## Chlamydomonas reinhardtii CHLRE_13g570350v5 – ABC1 atypical kinase-like domain-containing protein

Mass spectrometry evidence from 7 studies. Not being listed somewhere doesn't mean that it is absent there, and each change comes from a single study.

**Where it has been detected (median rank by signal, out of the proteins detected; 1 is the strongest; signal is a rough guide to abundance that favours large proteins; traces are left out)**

* cultured cells  no. 1800 of 4400 (6 studies, 740 to 4000)

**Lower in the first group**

* very low CO2 (24 h) vs high CO2, in wild type — Chlamydomonas reinhardtii CC-4349 cells grown photoautotrophically — 4.2x (n=6)
* very low CO2 (24 h) vs high CO2, in CP12 deletion mutant — Chlamydomonas reinhardtii CC-4349 cells grown photoautotrophically — 3.7x (n=6)

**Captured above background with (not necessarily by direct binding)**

* VIPP1-TurboID pull-down vs mCherry-TurboID, ambient conditions, with added biotin — streptavidin pull-downs of biotinylated proteins from Chlamydomonas reinhardtii UVM4 cells — 2.9x (n=3)
* VIPP2-TurboID pull-down vs mCherry-TurboID, ambient conditions, with added biotin — streptavidin pull-downs of biotinylated proteins from Chlamydomonas reinhardtii UVM4 cells — 3x (n=3)

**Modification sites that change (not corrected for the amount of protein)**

* S165 phosphorylation (CHLRE_13g570350v5): PetD ΔN vs wild type — Chlamydomonas reinhardtii cells — 4.4x lower (n=4)